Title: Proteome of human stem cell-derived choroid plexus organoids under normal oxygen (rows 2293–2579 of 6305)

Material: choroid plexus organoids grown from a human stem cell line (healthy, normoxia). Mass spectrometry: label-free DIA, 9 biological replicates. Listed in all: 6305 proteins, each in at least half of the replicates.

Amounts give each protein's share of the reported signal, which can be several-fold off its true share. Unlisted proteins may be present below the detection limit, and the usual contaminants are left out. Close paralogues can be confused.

Rank,Gene name,Amount (ppm)
2293,JPT2,32
2294,CA8,32
2295,NIBAN2,32
2296,SNW1,32
2297,DCPS,32
2298,EXOSC9,32
2299,APLP2,32
2300,RRAS,32
2301,LETM1,32
2302,KYAT1,32
2303,MRPL18,32
2304,ENPP1,32
2305,CES2,32
2306,SCCPDH,32
2307,RRS1,32
2308,ATP6V0D1,32
2309,MXRA8,32
2310,FEN1,32
2311,DLGAP4,32
2312,KCTD16,32
2313,TRAPPC4,32
2314,ARFIP1,32
2315,THOC3,32
2316,HDAC7,32
2317,FLII,32
2318,NUP62,32
2319,NUP98,32
2320,AKT1S1,32
2321,ANO6,32
2322,MRI1,32
2323,ITIH5,32
2324,AGPS,32
2325,SERPINA3,32
2326,MRTO4,32
2327,LZTFL1,32
2328,ENOSF1,32
2329,SRP19,32
2330,CHORDC1,31
2331,EIF1AX,31
2332,ZNF423,31
2333,STX12,31
2334,PCSK1,31
2335,CFDP1,31
2336,FLOT2,31
2337,DAD1,31
2338,PTP4A1,31
2339,SVIL,31
2340,FTSJ3,31
2341,PITPNB,31
2342,TP53RK,31
2343,PRPF4,31
2344,XRCC1,31
2345,UBL5,31
2346,MAGT1,31
2347,RPL32,31
2348,VWA1,31
2349,EML1,31
2350,SDCBP,31
2351,SGPL1,31
2352,CSTF2/CSTF2T,31
2353,RAB13,31
2354,CSTF1,31
2355,FABP2,31
2356,COX6B1,31
2357,EPB41L1,31
2358,PANK4,31
2359,RAVER1,31
2360,KLC3,31
2361,MAPK3,31
2362,MPRIP,31
2363,LRP1B,31
2364,DCUN1D1,31
2365,SLC7A5,31
2366,HDAC2,31
2367,MCM3,31
2368,PHF6,30
2369,PSMG1,30
2370,VAT1L,30
2371,HDHD3,30
2372,GIPC1,30
2373,HTRA2,30
2374,LRRC4B,30
2375,CUL1,30
2376,TXNRD2,30
2377,BST2,30
2378,MDC1,30
2379,GPSM1,30
2380,CNOT3,30
2381,SEC16A,30
2382,COPS5,30
2383,ZNF326,30
2384,KHK,30
2385,OXSR1,30
2386,CRIP2,30
2387,RABGGTB,30
2388,EXOSC7,30
2389,GNL1,30
2390,CACYBP,30
2391,RABEP2,30
2392,RAD21,30
2393,ATOX1,30
2394,DDB2,30
2395,EXOSC5,30
2396,CHMP2A,30
2397,ZNF638,30
2398,GNPDA2,30
2399,REG3A,30
2400,SFXN3,30
2401,NDUFA4,30
2402,PRPS1,30
2403,CNN1,30
2404,MRPL2,30
2405,PLS1,30
2406,DCAF7,30
2407,PRRC2C,30
2408,IK,30
2409,DCAF8,30
2410,SQSTM1,30
2411,YES1,30
2412,MRPL21,30
2413,TOP2A/TOP2B,30
2414,ARL6IP5,30
2415,ITPR3,30
2416,CHMP3,30
2417,F8A1,30
2418,ASPSCR1,30
2419,NOC2L,30
2420,UBE2D3/UBE2D2,30
2421,BRD3,30
2422,FERMT2,30
2423,WDR37,29
2424,NUP43,29
2425,LEO1,29
2426,DNM2,29
2427,OSTC,29
2428,RABGGTA,29
2429,AQP1,29
2430,COG5,29
2431,SMARCC1,29
2432,NAPG,29
2433,PUS7,29
2434,CBFB,29
2435,PSAP,29
2436,MAP1S,29
2437,NEMF,29
2438,NMT2,29
2439,HOOK3,29
2440,TSR1,29
2441,UTP18,29
2442,DDX46,29
2443,PROCR,29
2444,MRPS18A,29
2445,EML3,29
2446,PSME4,29
2447,ASH2L,29
2448,USP15,29
2449,ATP7A,29
2450,EVPL,29
2451,PSMB9,29
2452,MAPRE2,29
2453,AP1M1,29
2454,PPP4R2,29
2455,MAGOH/MAGOHB,29
2456,ERH,29
2457,NSD2,29
2458,PKP3,29
2459,FECH,29
2460,DIDO1,29
2461,RPAP3,29
2462,PTCD3,29
2463,PKHD1L1,29
2464,MYO9B,29
2465,ELOB,29
2466,CHM,29
2467,MTHFR,29
2468,IGSF10,29
2469,SDCBP2,28
2470,MRPL46,28
2471,CHMP2B,28
2472,SERPINA4,28
2473,EIPR1,28
2474,BTF3,28
2475,ARAP1,28
2476,PICALM,28
2477,ADGRF1,28
2478,PELP1,28
2479,PRPF38A,28
2480,USP11,28
2481,MRPL23,28
2482,BMP1,28
2483,D2HGDH,28
2484,RANBP3,28
2485,CILP,28
2486,RIPK1,28
2487,ERI3,28
2488,HMG20A,28
2489,YY1,28
2490,NPC1,28
2491,TRIM29,28
2492,RAB11FIP1,28
2493,SCARB1,28
2494,ARF5,28
2495,EXOSC6,28
2496,UCHL5,28
2497,MYL1,28
2498,IRF6,28
2499,GPA33,28
2500,DCTN1,28
2501,SNAP23,28
2502,CFAP20,28
2503,RBBP9,28
2504,OPLAH,28
2505,FAM98B,28
2506,TMF1,28
2507,PUM3,28
2508,PHF14,28
2509,DIS3L2,28
2510,APOE,28
2511,MKLN1,28
2512,REPS1,28
2513,CD47,28
2514,PACS1,28
2515,CAPN5,28
2516,PAAF1,28
2517,SARDH,28
2518,PRPF3,28
2519,RSRC2,28
2520,FARP1,28
2521,CTNNA2,28
2522,CHDH,28
2523,ACAD8,28
2524,ACOT8,28
2525,SLC16A3,27
2526,CSTF3,27
2527,CDK11B,27
2528,IPO7,27
2529,SP6,27
2530,TSC22D2,27
2531,POLB,27
2532,SNTB2,27
2533,RBM47,27
2534,HSPBP1,27
2535,FBXO22,27
2536,RBM4,27
2537,MYBBP1A,27
2538,AP3B1,27
2539,PPP1R9B,27
2540,WDR70,27
2541,SNX4,27
2542,WDR12,27
2543,RCOR1,27
2544,LARP7,27
2545,WASHC5,27
2546,ARL8A,27
2547,MRPL4,27
2548,EXOG,27
2549,TM9SF4,27
2550,TBL3,27
2551,BCAP31,27
2552,ANKRD17,27
2553,ISLR,27
2554,IGDCC4,27
2555,ITGB5,27
2556,ACE2,27
2557,ADGRG1,27
2558,WDFY1,27
2559,LIPA,27
2560,B3GLCT,27
2561,AASDHPPT,27
2562,PIR,27
2563,FAM117B,27
2564,NUP85,27
2565,PPP2R2D,27
2566,OLFM4,27
2567,VAPB,27
2568,VPS36,27
2569,CD2BP2,27
2570,DBR1,27
2571,SLC12A2,27
2572,LYRM7,27
2573,DYNLL1,26
2574,ETF1,26
2575,CGNL1,26
2576,PIP4K2C,26
2577,EIF4A2,26
2578,DAZAP1,26
2579,CC2D1B,26